# Homo sapiens DCTN5 – Dynactin subunit 5 (entries 1 to 206 of 412)

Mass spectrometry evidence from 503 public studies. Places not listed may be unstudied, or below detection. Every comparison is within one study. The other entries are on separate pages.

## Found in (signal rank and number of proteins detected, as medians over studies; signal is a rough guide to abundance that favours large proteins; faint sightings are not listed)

* IMR-90 cells [no. 560 of 7500 (1 study)]
* brain organoids (Homo sapiens with Oropouche virus) [no. 650 of 5200 (1 study)]
* VL-17A cells [no. 740 of 6100 (1 study)]
* lens [no. 360 of 880 (2 studies, 150 to 580)]
* iPSC-derived dopaminergic neurons [no. 1200 of 8800 (1 study)]
* OECM-1 cells [no. 1100 of 6700 (1 study)]
* telencephalic organoids [no. 1000 of 5900 (1 study)]
* Flp-In 293 cells [no. 1200 of 7700 (1 study)]
* neurons [no. 1100 of 5800 (1 study)]
* double-positive cells [no. 1200 of 5800 (1 study)]
* differentiated neural progenitor cells [no. 1200 of 5900 (1 study)]
* iPSC-derived midbrain dopaminergic neurons [no. 1300 of 6800 (2 studies, 1100 to 1500)]
* iPSC-derived neurons [no. 1300 of 6900 (5 studies, 1100 to 2600)]
* skin organoid epidermis [no. 1700 of 7100 (1 study)]
* blood [no. 1200 of 3400 (1 study)]
* pancreatic neuroendocrine neoplasm [no. 1800 of 7000 (1 study)]
* Mast97 cells [no. 2100 of 8700 (1 study)]
* glioblastoma [no. 1800 of 6200 (2 studies, 1500 to 2100)]
* SK-N-BE(2)-C cells [no. 1600 of 4700 (1 study)]
* HMC3 cells [no. 2100 of 8200 (1 study)]
* middle temporal gyrus [no. 1300 of 3200 (1 study)]
* sensorimotor cortex [no. 1400 of 3200 (1 study)]
* cerebral cortex [no. 1900 of 6200 (2 studies, 1500 to 2300)]
* motor cortex [no. 1300 of 3000 (1 study)]
* SEM cells [no. 2200 of 8100 (1 study)]
* SNU-387 cells [no. 1900 of 6300 (2 studies, 1700 to 2200)]
* MAST109 cells [no. 2300 of 8700 (1 study)]
* thoracic aorta [no. 2000 of 6800 (1 study)]
* OPM-2 cells [no. 2200 of 8100 (1 study)]
* neural stem cells [no. 2300 of 8400 (2 studies, 2200 to 2400)]
* Flp-In T-REx 293 cells [no. 2300 of 8300 (1 study)]
* cerebral organoids [no. 2000 of 6500 (6 studies, 1200 to 4000)]
* iPSC-derived macrophages [no. 1800 of 5300 (3 studies, 1700 to 2700)]
* temporal cortex [no. 1800 of 5300 (1 study)]
* sperm [no. 1500 of 3600 (4 studies, 1300 to 2400)]
* mesenchymal stem cells [no. 2300 of 7500 (1 study)]
* SNU-423 cells [no. 2200 of 6600 (1 study)]
* cardiac endothelial cells [no. 2500 of 8400 (1 study)]
* epidermis of skin equivalent [no. 1600 of 3700 (1 study)]
* neural progenitor cells [no. 2300 of 7300 (3 studies, 1400 to 3200)]
* RERF-LC-KJ cells [no. 1600 of 3300 (1 study)]
* QBI-293 cells [no. 2300 of 7000 (1 study)]
* KCNR cells [no. 2600 of 8700 (1 study)]
* microglia [no. 2400 of 7200 (1 study)]
* stratum corneum [no. 1700 of 3500 (1 study)]
* liver endothelial cells [no. 2600 of 8400 (1 study)]
* blood outgrowth endothelial cells [no. 2600 of 8300 (1 study)]
* lung microvascular endothelial cells [no. 2000 of 4600 (1 study)]
* aortic endothelial cells [no. 2300 of 6100 (2 studies, 2000 to 2500)]
* HEK293 Flp-In cells [no. 2700 of 8400 (1 study)]
* MFM223 and MDA-MB-231 cells [no. 2400 of 6900 (1 study)]
* mammary epithelial and breast cancer cell lines [no. 1900 of 4300 (1 study)]
* Hep3B2.1-7 cells [no. 2400 of 6600 (1 study)]
* SK-MEL-147 cells [no. 2600 of 8000 (1 study)]
* brainstem [no. 1900 of 4000 (1 study)]
* HK-2 cells [no. 2000 of 4600 (2 studies, 1500 to 2600)]
* skin [no. 2200 of 5200 (3 studies, 1700 to 3100)]
* brain endothelial cells [no. 2700 of 8500 (1 study)]
* heart left ventricle [no. 2500 of 6800 (2 studies, 2300 to 2600)]
* skin fibroblasts [no. 2100 of 5100 (4 studies, 1100 to 3100)]
* MV4-11 cells [no. 2600 of 7400 (3 studies, 2200 to 3800)]
* LNCaP cells [no. 2600 of 7800 (2 studies, 1600 to 3700)]
* iPSC-derived cardioids [no. 2000 of 4600 (1 study)]
* LP-1 cells [no. 2800 of 8100 (1 study)]
* iPSC-derived astrocytes [no. 2600 of 6800 (4 studies, 1100 to 4500)]
* anterior lens capsule [no. 2300 of 5500 (1 study)]
* macrophages [no. 2000 of 3900 (1 study)]
* Panc 10.05 cells [no. 2300 of 5500 (1 study)]
* olfactory bulb [no. 1800 of 3300 (1 study)]
* glioma stem cells [no. 2900 of 8500 (2 studies, 2300 to 3600)]
* MelJuSo cells [no. 2600 of 6700 (1 study)]
* 2-cell embryo [no. 2500 of 6100 (1 study)]
* intermediate monocytes [no. 2100 of 4100 (1 study)]
* A673 cells [no. 2600 of 6300 (1 study)]
* umbilical vein endothelial cells [no. 2400 of 5400 (3 studies, 2000 to 3500)]
* blood platelets [no. 1700 of 2600 (2 studies, 1200 to 2200)]
* Jurkat cells [no. 2700 of 6700 (12 studies, middle half 2300 to 3600)]
* dermal fibroblasts [no. 2500 of 5800 (6 studies, 2200 to 3300)]
* luminal progenitor cells [no. 2500 of 5800 (1 study)]
* BLM cells [no. 2900 of 7700 (1 study)]
* AsPC-1 cells [no. 2700 of 6700 (1 study)]
* coronary artery endothelial cells [no. 2300 of 4800 (1 study)]
* MD55A3 cells [no. 3000 of 7700 (1 study)]
* jejunal enterocytes [no. 2700 of 6200 (1 study)]
* articular chondrocytes [no. 2900 of 7200 (1 study)]
* blood neutrophils [no. 2200 of 4000 (2 studies, 1800 to 2500)]
* differentiated neurons [no. 2000 of 3200 (1 study)]
* podocytes [no. 1700 of 2400 (1 study)]
* neuroblastoma cells [no. 2100 of 3800 (1 study)]
* BEAS-2B cells [no. 2500 of 5100 (2 studies, 640 to 4300)]
* T cells [no. 2500 of 5100 (1 study)]
* neuroepithelial stem cells [no. 2000 of 3200 (1 study)]
* SK-N-BE(2) cells [no. 2800 of 6600 (2 studies, 2000 to 3700)]
* induced neurons [no. 3100 of 7600 (3 studies, 2200 to 4000)]
* low-grade serous ovarian carcinoma cell lines [no. 2600 of 5500 (1 study)]
* hematopoietic stem cells [no. 2100 of 3500 (1 study)]
* teratoma [no. 2100 of 3400 (1 study)]
* melanoma cells [no. 3100 of 7400 (1 study)]
* urothelial cells [no. 3100 of 7500 (1 study)]
* white matter [no. 2600 of 5200 (2 studies, 2100 to 3100)]
* aortic valve [no. 2200 of 3800 (1 study)]
* substantia nigra [no. 2600 of 5000 (2 studies, 2000 to 3100)]
* SH-SY5Y cells [no. 3100 of 7500 (11 studies, middle half 2500 to 3400)]
* valve interstitial cells [no. 3100 of 7600 (1 study)]
* cultured breast cell line [no. 3000 of 6900 (1 study)]
* T-REx-293 cells [no. 3000 of 7100 (2 studies, 2700 to 3400)]
* BT-474 cells [no. 3200 of 8000 (2 studies, 2500 to 4000)]
* AC16 cells [no. 2900 of 6500 (2 studies, 2600 to 3300)]
* urothelial cells (Homo sapiens with BK polyomavirus) [no. 3100 of 7500 (1 study)]
* hippocampus [no. 2500 of 4700 (2 studies, 1900 to 3000)]
* trophectoderm-like cells [no. 3400 of 8600 (1 study)]
* stem cell-derived cardiomyocyte aggregates [no. 2300 of 4000 (1 study)]
* fibroblasts (Homo sapiens with human cytomegalovirus) [no. 3000 of 6600 (1 study)]
* lung adenocarcinoma cells [no. 3100 of 7100 (2 studies, 3000 to 3200)]
* lung endothelial cells [no. 3400 of 8500 (1 study)]
* lymphoma cell lines [no. 3500 of 9100 (1 study)]
* AML cells [no. 2900 of 6200 (2 studies, 2300 to 3500)]
* renal proximal tubular epithelial cells [no. 3200 of 7500 (1 study)]
* frontal lobe [no. 2000 of 3000 (1 study)]
* perirhinal cortex [no. 2600 of 4900 (1 study)]
* LX-2 cells [no. 3200 of 7300 (2 studies, 2700 to 3700)]
* tear fluid [no. 2100 of 3100 (2 studies, 2000 to 2100)]
* kidney endothelial cells [no. 3400 of 8500 (1 study)]
* SK-MEL-2 cells [no. 3000 of 6600 (1 study)]
* tumor [no. 3000 of 6200 (1 study)]
* renal proximal tubular epithelial cells (Homo sapiens with BK polyomavirus) [no. 3300 of 7500 (1 study)]
* keratinocytes [no. 2400 of 4000 (1 study)]
* A549 cells (Homo sapiens with Influenza A virus) [no. 3500 of 8600 (3 studies, 3000 to 5100)]
* HEK293T cells [no. 3000 of 6300 (21 studies, middle half 2500 to 3700)]
* HepG2 cells [no. 3300 of 7700 (9 studies, middle half 2900 to 3900)]
* HPAC cells [no. 3000 of 6100 (1 study)]
* NCI-H292 cells [no. 2900 of 6000 (1 study)]
* hepatocytes [no. 2500 of 4500 (1 study)]
* jejunal enteroids [no. 3100 of 6700 (1 study)]
* kidney tubular epithelial cells [no. 3700 of 9200 (1 study)]
* retinal pigment epithelium [no. 3200 of 7100 (1 study)]
* NCI-H1975 cells [no. 3400 of 7900 (1 study)]
* RKO cells [no. 3200 of 7000 (1 study)]
* left ventricle [no. 3000 of 6200 (3 studies, 2200 to 3300)]
* lung [no. 3300 of 7300 (4 studies, 2800 to 4800)]
* HMy2.C1R cells [no. 3400 of 7700 (1 study)]
* ABC-1 cells [no. 2200 of 3300 (1 study)]
* SK-OV-3 cells [no. 2700 of 4900 (1 study)]
* monocyte-derived macrophages [no. 2900 of 5700 (3 studies, 2000 to 3500)]
* cholangiocytes [no. 3400 of 7500 (1 study)]
* dermal microvascular endothelial cells [no. 3100 of 6500 (1 study)]
* C3A cells [no. 2300 of 3400 (1 study)]
* BJ-5ta cells [no. 3100 of 6400 (1 study)]
* organotypic epidermis [no. 3200 of 6700 (1 study)]
* MDA-MB-231 cells [no. 3000 of 5900 (13 studies, middle half 2300 to 4100)]
* NB1 cells [no. 3600 of 8300 (2 studies, 2700 to 4400)]
* JHOC-5 cells [no. 3300 of 6900 (2 studies)]
* K562 cells [no. 3300 of 7000 (14 studies, middle half 2900 to 3600)]
* PSN1 cells [no. 3700 of 8900 (1 study)]
* HMEC-1 cells [no. 2300 of 3300 (1 study)]
* T47D cells [no. 3200 of 6400 (2 studies, 2300 to 4000)]
* MEG-01 cells [no. 3400 of 7300 (2 studies, 2400 to 4400)]
* DLD-1 cells [no. 3500 of 7800 (4 studies, 2500 to 6100)]
* aortic smooth muscle cells [no. 2900 of 5300 (1 study)]
* endothelial colony forming cells [no. 3600 of 8300 (1 study)]
* HFFF-TERT fibroblasts (Homo sapiens with Human betaherpesvirus 5) [no. 3500 of 7800 (1 study)]
* A-498 cells [no. 3400 of 7400 (1 study)]
* CA1 region of hippocampus [no. 2900 of 5300 (1 study)]
* MRC-5 cells [no. 2800 of 4700 (2 studies, 1800 to 3800)]
* iPSC-derived astrocytes (Homo sapiens with JC polyomavirus) [no. 3500 of 7600 (1 study)]
* entorhinal cortex [no. 2800 of 4800 (1 study)]
* TIG-3 cells [no. 3300 of 6700 (1 study)]
* NCI-H2030 cells [no. 3200 of 6200 (1 study)]
* breast [no. 3300 of 6600 (2 studies, 3200 to 3400)]
* ovarian carcinoma [no. 2700 of 4400 (1 study)]
* fibroblasts [no. 3400 of 6800 (5 studies, 3000 to 3600)]
* placenta barrier model [no. 3400 of 7000 (1 study)]
* fibroblasts (Homo sapiens with Murine respirovirus) [no. 3500 of 7300 (1 study)]
* Merkel cell carcinoma xenograft tumor (Homo sapiens with Mus musculus) [no. 4200 of 11000 (1 study)]
* LPS141 cells [no. 3300 of 6600 (1 study)]
* foreskin fibroblasts [no. 3500 of 7200 (1 study)]
* prefrontal cortex [no. 3800 of 8500 (1 study)]
* Panc-1 cells [no. 3200 of 6200 (6 studies, 1200 to 3700)]
* iPSC-derived microglia [no. 3400 of 6700 (2 studies, 3300 to 3500)]
* liver spheroids [no. 3200 of 5900 (1 study)]
* bone marrow mesenchymal stromal cells [no. 3200 of 5800 (1 study)]
* colorectal tumor [no. 4100 of 10000 (1 study)]
* hCMEC/D3 cells [no. 3100 of 5500 (2 studies, 800 to 5300)]
* MM.1S cells [no. 3400 of 6800 (5 studies, 2300 to 5200)]
* jejunal mucosa [no. 3300 of 6400 (1 study)]
* H460 cells [no. 3400 of 6500 (1 study)]
* LGG275 astrocytoma cells [no. 3000 of 5300 (1 study)]
* OCI-AML3 cells [no. 2700 of 4300 (1 study)]
* mesangial cells [no. 3500 of 6800 (1 study)]
* Ishikawa cells [no. 3500 of 6800 (1 study)]
* metastatic pancreatic ductal adenocarcinoma tumor [no. 3500 of 7000 (1 study)]
* HCT116 cells [no. 3700 of 7800 (9 studies, middle half 3500 to 4800)]
* MCF-7 cells [no. 3500 of 6700 (8 studies, middle half 3200 to 4100)]
* MOLT-4 cells [no. 3300 of 6100 (1 study)]
* KMS-34 cells [no. 2900 of 4700 (1 study)]
* ES-2 cells [no. 3000 of 4800 (1 study)]
* CaOV3 cells [no. 3000 of 5000 (1 study)]
* A549 cells [no. 3700 of 7300 (13 studies, middle half 3700 to 4300)]
* brain [no. 3100 of 5100 (3 studies, 1500 to 3200)]
* U2OS cells [no. 3500 of 6500 (14 studies, middle half 2700 to 4200)]
* A375 cells [no. 3600 of 7100 (6 studies, 2700 to 4800)]
* HFF-1 cells [no. 3200 of 5400 (3 studies, 2400 to 3300)]
* SUM159PT cells [no. 3400 of 6400 (2 studies, 2200 to 4700)]
* synovial fibroblasts [no. 3300 of 6000 (1 study)]
* liver metastasis [no. 3600 of 7000 (1 study)]
* SW1990 cells [no. 3600 of 7000 (1 study)]